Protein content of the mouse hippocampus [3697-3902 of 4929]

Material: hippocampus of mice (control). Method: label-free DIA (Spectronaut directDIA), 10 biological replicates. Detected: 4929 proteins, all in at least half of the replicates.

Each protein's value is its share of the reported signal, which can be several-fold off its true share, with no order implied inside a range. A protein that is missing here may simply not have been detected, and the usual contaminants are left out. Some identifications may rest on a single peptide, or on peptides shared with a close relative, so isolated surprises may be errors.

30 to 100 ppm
Abl2 (Tyrosine-protein kinase ABL2); Acox1 (Peroxisomal acyl-coenzyme A oxidase 1); Acsf3 (Malonate--CoA ligase ACSF3, mitochondrial); Adhfe1 (Hydroxyacid-oxoacid transhydrogenase, mitochondrial); Agrn (Agrin); Anapc1 (Anaphase-promoting complex subunit 1); Ankib1 (Ankyrin repeat and IBR domain-containing protein 1); Arfgef1 (Brefeldin A-inhibited guanine nucleotide-exchange protein 1); Arhgap5 (Rho GTPase-activating protein 5); Arih2 (E3 ubiquitin-protein ligase ARIH2); Atp9a (Probable phospholipid-transporting ATPase IIA); Atxn2 (Ataxin-2); Bckdhb (2-oxoisovalerate dehydrogenase subunit beta, mitochondrial); C2cd5 (C2 domain-containing protein 5); Cacnb2 (Voltage-dependent L-type calcium channel subunit beta-2); Cadps2 (Calcium-dependent secretion activator 2); Ccdc136 (Coiled-coil domain-containing protein 136); Ccdc43 (Coiled-coil domain-containing protein 43).
Ccdc47 (PAT complex subunit CCDC47); Ccdc51 (Mitochondrial potassium channel); Ccdc90b (Coiled-coil domain-containing protein 90B, mitochondrial); Cdc42bpa (Serine/threonine-protein kinase MRCK alpha); Cdkl5 (Cyclin-dependent kinase-like 5); Celf1 (CUGBP Elav-like family member 1); Celf6 (CUGBP Elav-like family member 6); Cert1 (Ceramide transfer protein); Chd4 (Chromodomain-helicase-DNA-binding protein 4); Chrm3 (Muscarinic acetylcholine receptor M3); Ciao2b (Cytosolic iron-sulfur assembly component 2B); Cit (Citron Rho-interacting kinase); Clec2l (C-type lectin domain family 2 member L); Clip3 (CAP-Gly domain-containing linker protein 3); Clptm1l (Lipid scramblase CLPTM1L); Cpeb3 (Cytoplasmic polyadenylation element-binding protein 3); Cpt1a (Carnitine O-palmitoyltransferase 1, liver isoform); Crocc (Rootletin).
Csad (Cysteine sulfinic acid decarboxylase); Ctsz (Cathepsin Z); Cul4a (Cullin-4A); Dab1 (Disabled homolog 1); Ddhd2 (Triacylglycerol hydrolase DDHD2); Dgkq (Diacylglycerol kinase theta); Dhcr7 (7-dehydrocholesterol reductase); Dmd (Dystrophin); Dock10 (Dedicator of cytokinesis protein 10); Dpp8 (Dipeptidyl peptidase 8); Dpp9 (Dipeptidyl peptidase 9); Dst (Dystonin); Dusp15 (Dual specificity protein phosphatase 15); Eefsec (Selenocysteine-specific elongation factor); Ehbp1 (EH domain-binding protein 1); Elfn1 (Protein ELFN1); Exoc6 (Exocyst complex component 6); Fam120b (Constitutive coactivator of peroxisome proliferator-activated receptor gamma).
Fam13c (Protein FAM13C); Fam3c (Protein FAM3C); Fam91a1 (Protein FAM91A1); Fermt3 (Fermitin family homolog 3); Fmnl2 (Formin-like protein 2); Gabra4 (Gamma-aminobutyric acid receptor subunit alpha-4); Galnt16 (Polypeptide N-acetylgalactosaminyltransferase 16); Galnt2 (Polypeptide N-acetylgalactosaminyltransferase 2); Gapvd1 (GTPase-activating protein and VPS9 domain-containing protein 1); Gba1 (Lysosomal acid glucosylceramidase); Gfpt1 (Glutamine--fructose-6-phosphate aminotransferase [isomerizing] 1); Ggact (Gamma-glutamylaminecyclotransferase); Ggps1 (Geranylgeranyl pyrophosphate synthase); Gmds (GDP-mannose 4,6 dehydratase); Gnb4 (Guanine nucleotide-binding protein subunit beta-4); Gnpat (Dihydroxyacetone phosphate acyltransferase); Gopc (Golgi-associated PDZ and coiled-coil motif-containing protein); Gosr2 (Golgi SNAP receptor complex member 2).
Gpr162 (Probable G-protein coupled receptor 162); Gpt2 (Alanine aminotransferase 2); Hace1 (E3 ubiquitin-protein ligase HACE1); Hdac2 (Histone deacetylase 2); Hecw2 (E3 ubiquitin-protein ligase HECW2); Higd2a (HIG1 domain family member 2A); Ilk (Scaffold protein ILK); Ilkap (Integrin-linked kinase-associated serine/threonine phosphatase 2C); Ilvbl (2-hydroxyacyl-CoA lyase 2); Inpp4b (Type II inositol 3,4-bisphosphate 4-phosphatase); Irs2 (Insulin receptor substrate 2); Itga1 (Integrin alpha-1); Itih5 (Inter-alpha-trypsin inhibitor heavy chain H5); Jmy (Junction-mediating and -regulatory protein); Jup (Junction plakoglobin); Kazn (Kazrin); Kctd6 (BTB/POZ domain-containing protein KCTD6); Kyat1 (Kynurenine--oxoglutarate transaminase 1).
Lman2l (VIP36-like protein); Luc7l3 (Luc7-like protein 3); Lzts3 (Leucine zipper putative tumor suppressor 3); Magi1 (Membrane-associated guanylate kinase, WW and PDZ domain-containing protein 1); Map2k7 (Dual specificity mitogen-activated protein kinase kinase 7); Mast3 (Microtubule-associated serine/threonine-protein kinase 3); Mcat (Malonyl-CoA-acyl carrier protein transacylase, mitochondrial); Meak7 (MTOR-associated protein MEAK7); Memo1 (Protein MEMO1); Mib1 (E3 ubiquitin-protein ligase MIB1); Mlc1 (Membrane protein MLC1); Mmaa (Methylmalonic aciduria type A homolog, mitochondrial); Mogs (Mannosyl-oligosaccharide glucosidase); Mpdz (Multiple PDZ domain protein); Mprip (Myosin phosphatase Rho-interacting protein); Mrpl10 (Large ribosomal subunit protein uL10m); Mrpl19 (Large ribosomal subunit protein bL19m); Mrpl3 (Large ribosomal subunit protein uL3m).
Mrps18b (Small ribosomal subunit protein mS40); Mrps22 (Small ribosomal subunit protein mS22); Mrps35 (Small ribosomal subunit protein mS35); Mturn (Maturin); Mug1 (Murinoglobulin-1); Nipa1 (Magnesium transporter NIPA1); Nr3c1 (Glucocorticoid receptor); Nrip2 (Nuclear receptor-interacting protein 2); Nubpl (Iron-sulfur cluster transfer protein NUBPL); Numb (Protein numb homolog); Nxf1 (Nuclear RNA export factor 1); Paf1 (RNA polymerase II-associated factor 1 homolog); Parp1 (Poly [ADP-ribose] polymerase 1); Pde11a (Dual 3',5'-cyclic-AMP and -GMP phosphodiesterase 11A); Pde4a (3',5'-cyclic-AMP phosphodiesterase 4A); Pde4dip (Myomegalin); Pdlim1 (PDZ and LIM domain protein 1); Pex5 (Peroxisomal targeting signal 1 receptor).
Pgap1 (GPI inositol-deacylase); Pik3c3 (Phosphatidylinositol 3-kinase catalytic subunit type 3); Plcd1 (1-phosphatidylinositol 4,5-bisphosphate phosphodiesterase delta-1); Pld2 (Phospholipase D2); Plxnc1 (Plexin-C1); Plxnd1 (Plexin-D1); Pon2 (Serum paraoxonase/arylesterase 2); Ppip5k1 (Inositol hexakisphosphate and diphosphoinositol-pentakisphosphate kinase 1); Ppm1l (Protein phosphatase 1L); Ppp1r11 (E3 ubiquitin-protein ligase PPP1R11); Prelid3a (PRELI domain containing protein 3A); Prkcd (Protein kinase C delta type); Prom1 (Prominin-1); Psmg2 (Proteasome assembly chaperone 2); Ptpmt1 (Phosphatidylglycerophosphatase and protein-tyrosine phosphatase 1); Ptpn3 (Tyrosine-protein phosphatase non-receptor type 3); Ptprg (Receptor-type tyrosine-protein phosphatase gamma); Q9D9H8 (Mitochondrial protein C2orf69 homolog).
Qrsl1 (Glutamyl-tRNA(Gln) amidotransferase subunit A, mitochondrial); Rab11a (Ras-related protein Rab-11A); Rab15 (Ras-related protein Rab-15); Rab2b (Ras-related protein Rab-2B); Rabgap1l (Rab GTPase-activating protein 1-like); Ralgapa1 (Ral GTPase-activating protein subunit alpha-1); Rbm12 (RNA-binding protein 12); Rbm22 (Pre-mRNA-splicing factor RBM22); Rell2 (RELT-like protein 2); Rer1 (Protein RER1); Ripor1 (Rho family-interacting cell polarization regulator 1); Rprd1b (Regulation of nuclear pre-mRNA domain-containing protein 1B); Rps6kb1 (Ribosomal protein S6 kinase beta-1); Ryr3 (Ryanodine receptor 3); Sardh (Sarcosine dehydrogenase, mitochondrial); Sarm1 (NAD(+) hydrolase SARM1); Sart3 (Spliceosome associated factor 3, U4/U6 recycling protein); Sel1l (Protein sel-1 homolog 1).
Sf3a2 (Splicing factor 3A subunit 2); Sfr1 (Swi5-dependent recombination DNA repair protein 1 homolog); Slc13a5 (Na(+)/citrate cotransporter); Slc25a42 (Mitochondrial coenzyme A transporter SLC25A42); Slc39a12 (Zinc transporter ZIP12); Slc7a1 (High affinity cationic amino acid transporter 1); Slc7a8 (Large neutral amino acids transporter small subunit 2); Slmap (Sarcolemmal membrane-associated protein); Smarca5 (SWI/SNF-related matrix-associated actin-dependent regulator of chromatin subfamily A member 5); Smarce1 (SWI/SNF-related matrix-associated actin-dependent regulator of chromatin subfamily E member 1); Snw1 (SNW domain-containing protein 1); Spag7 (Sperm-associated antigen 7); Sphkap (A-kinase anchor protein SPHKAP); Spred1 (Sprouty-related, EVH1 domain-containing protein 1); Stard5 (StAR-related lipid transfer protein 5); Stk11 (Serine/threonine-protein kinase STK11); Strbp (Spermatid perinuclear RNA-binding protein); Sugp2 (SURP and G-patch domain-containing protein 2).
Svop (Synaptic vesicle 2-related protein); Syt11 (Synaptotagmin-11); Syt13 (Synaptotagmin-13); Tab1 (TGF-beta-activated kinase 1 and MAP3K7-binding protein 1); Tenm4 (Teneurin-4); Tmem43 (Transmembrane protein 43); Trappc10 (Trafficking protein particle complex subunit 10); Trmt10c (tRNA methyltransferase 10 homolog C); Trmt112 (Multifunctional methyltransferase subunit TRM112-like protein); Ttll12 (Tubulin--tyrosine ligase-like protein 12); Ttpal (Alpha-tocopherol transfer protein-like); Uba6 (Ubiquitin-like modifier-activating enzyme 6); Ubr4 (E3 ubiquitin-protein ligase UBR4); Ubxn4 (UBX domain-containing protein 4); Ubxn7 (UBX domain-containing protein 7); Unc5a (Netrin receptor UNC5A); Usp11 (Ubiquitin carboxyl-terminal hydrolase 11); Usp4 (Ubiquitin carboxyl-terminal hydrolase 4).
Vps41 (Vacuolar protein sorting-associated protein 41 homolog); Washc2 (WASH complex subunit 2); Wdr41 (WD repeat-containing protein 41); Wwox (WW domain-containing oxidoreductase); Yars2 (Tyrosine--tRNA ligase, mitochondrial); Ythdf2 (YTH domain-containing family protein 2); Zmpste24 (CAAX prenyl protease 1 homolog); Znf512 (Zinc finger protein 512).